== Mus musculus Tab3 TGF-beta-activated kinase 1 and MAP3K7-binding protein 3 ==

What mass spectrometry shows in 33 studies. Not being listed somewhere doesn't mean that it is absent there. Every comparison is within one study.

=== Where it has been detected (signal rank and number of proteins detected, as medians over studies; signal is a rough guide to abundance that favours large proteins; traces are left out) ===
- γδT17 cells; no. 2700 of 6100 (1 study)
- spermatocytes; no. 3300 of 7000 (1 study)
- heart left ventricle; no. 2800 of 4200 (1 study)
- spermatogonia; no. 4000 of 7300 (1 study)
- cortical neurons; no. 4400 of 8600 (1 study)
- primary neurons; no. 4900 of 9200 (1 study)
- MH22a cells; no. 4100 of 6300 (1 study)
- podocytes; no. 4600 of 7400 (1 study)
- pluripotent stem cells; no. 4700 of 7000 (1 study)
- retina; no. 4900 of 7300 (1 study)
- brain; no. 5100 of 7600 (5 studies, 2800 to 6400)
- Hepa 1-6 cells; no. 5200 of 7800 (1 study)
- thalamus; no. 5600 of 8800 (1 study)
- striatum; no. 5500 of 8300 (2 studies, 5100 to 5900)

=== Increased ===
- CD19+ B cells sorted from lymph nodes of adult C57BL/6 mice | LPS and IL-4 (24 h) vs naive | 1.9-fold (n=3)
- corpus callosum of mice | lysolecithin lesion at 7 dpi vs no injection | quantified only in 7 dpi (n=4)
- sorted blood reticulocytes of mice | Ube2h conditional knockout (Vav1-Cre) vs wild type | 2.2-fold (n=3)

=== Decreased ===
- membrane fraction of bone marrow cells from INR leukemic mice co-cultured with bone marrow endothelial cells | Compound 27 Elovl1 inhibitor (7 days) vs vehicle | 1.7-fold (n=3)
- female 1.8 XX mouse embryonic stem cells | XO vs XX wild type | 1.6-fold (n=6)
- mouse embryonic fibroblast (MEF) cells | osmotic stress (sucrose 450 mosm/L, 24 h) vs control medium, both mock transfected | 2.3-fold (n=5)
- sorted male germ cells from mouse testis | zygotene vs leptotene spermatocytes | 2.1-fold (n=3)
- spleen of C57BL/6J mice | 4 weeks vs 1 week of age | 1.5-fold (n=10)
- spleen of C57BL/6J mice | 8 weeks vs 4 weeks of age | 2.7-fold (n=10)

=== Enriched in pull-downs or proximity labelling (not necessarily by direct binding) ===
- streptavidin pull-downs of biotinylated proteins from cultured mouse embryonic cortical neurons | Myc-BirA*-TRIM9 deltaRING pull-down vs Myc-BirA* alone | 4.5-fold (n=2)
- streptavidin pull-downs of biotinylated proteins from cultured mouse embryonic cortical neurons | Myc-BirA*-TRIM67 deltaRING pull-down vs Myc-BirA* alone | 2.9-fold (n=2)
- streptavidin pull-downs of biotinylated proteins from mouse im-PSC-C2 pancreatic fibroblasts | BirA*-TRIP6 proximity labelling vs BirA* alone | quantified only in TRIP6 bait (n=3)
- streptavidin pull-downs of APEX2-biotinylated proteins from the striatum of adult mice with Anxa1-Cre-targeted dopamine axons | Anxa1-Cre APEX2 pull-down vs Cre-negative control, Lrrk2 G2019S vehicle | quantified only in G2019S vehicle (n=3)

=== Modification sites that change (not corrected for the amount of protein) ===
- S102 phosphorylation (Q571K4): mouse 3T3-L1 adipocytes differentiated in culture | antimycin A vs untreated, both insulin-stimulated | 4.6-fold higher (n=4)
- S103 phosphorylation (Q571K4): mouse 3T3-L1 adipocytes differentiated in culture | dexamethasone vs untreated, both insulin-stimulated | 3.1-fold higher (n=4)
- S103 phosphorylation (Q571K4): mouse 3T3-L1 adipocytes differentiated in culture | antimycin A vs untreated, both insulin-stimulated | 3.7-fold higher (n=4)
- S103 phosphorylation (Q571K4): mouse 3T3-L1 adipocytes differentiated in culture | antimycin A vs untreated, both unstimulated | 4.9-fold higher (n=4)
- S387 phosphorylation (Q571K4): mouse 3T3-L1 adipocytes differentiated in culture | dexamethasone vs untreated, both insulin-stimulated | 2.3-fold higher (n=4)
- S387 phosphorylation (Q571K4): mouse 3T3-L1 adipocytes differentiated in culture | dexamethasone vs untreated, both unstimulated | 2.2-fold higher (n=4)
- S387 phosphorylation (Q571K4): mouse embryonic stem cells (E14TG2a) differentiated towards epiblast-like cells | 72 h of epiblast-like cell induction vs untreated | quantified only in 0 min (n=4)
- S389 phosphorylation (Q571K4): mouse Ba/F3 pro-B cells expressing JAK2 | JAK2 V617F vs wild-type JAK2, both untreated | 1.6-fold higher (n=4)
- S389 phosphorylation (Q571K4): mouse embryonic stem cells (E14TG2a) differentiated towards epiblast-like cells | 72 h of epiblast-like cell induction vs untreated | 2.1-fold lower (n=4)
- S389 phosphorylation (Q571K4): cultured hippocampal neurons from mouse embryos (DIV21) | high KCl (56 mM, 5 min) vs low KCl (5.6 mM, 5 min) | 1.4-fold lower (n=4)
- Y55 phosphotyrosine (Q571K4): mouse NMuMG mammary epithelial cells stably expressing the indicated construct | Fgfr2 lacking exon 18 vs full-length Fgfr2 | quantified only in Fgfr2-dE18 (n=3)